Acidic leucine-rich nuclear phosphoprotein 32 family member B (ANP32B) in Bos taurus

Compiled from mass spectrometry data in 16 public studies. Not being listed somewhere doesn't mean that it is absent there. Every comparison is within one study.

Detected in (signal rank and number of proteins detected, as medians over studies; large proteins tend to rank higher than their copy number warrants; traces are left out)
- rumen wall	no. 110 of 560 (1 study)
- myoblasts	no. 330 of 4800 (1 study)
- blastocyst	no. 240 of 2300 (1 study)
- MDBK cells	no. 470 of 3100 (1 study)
- MDBK cells (Bos taurus with Caprine alphaherpesvirus 1)	no. 470 of 3100 (1 study)
- cumulus cells	no. 490 of 2100 (1 study)
- submandibular gland	no. 880 of 3100 (1 study)
- corpus luteum	no. 700 of 1700 (1 study)
- peripheral blood lymphocytes	no. 790 of 1900 (1 study)
- anterior pituitary	no. 1300 of 3800 (1 study)
- endometrial epithelial cells	no. 890 of 1700 (1 study)
- testis	no. 1500 of 4400 (1 study)
- granulosa cells	no. 1900 of 4100 (1 study)
- rumen epithelium	no. 1600 of 3000 (1 study)
- arcuate nucleus	no. 2000 of 4300 (1 study)
- kidney	no. 2700 of 5200 (1 study)

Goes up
- pools of 4 in vivo-developed embryos from Holstein donor cows | blastocyst vs 8-12 cell stage | quantified only in blastocyst (n=4)

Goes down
- corpus luteum of German Fleckvieh dairy cows | pregnancy month >7 vs month 1-2 | 2x (n=8)
- primary bovine myoblast lines derived from skeletal muscle and expanded in culture | conventional differentiation medium vs undifferentiated myoblasts in myoblast medium | 1.8x (n=2)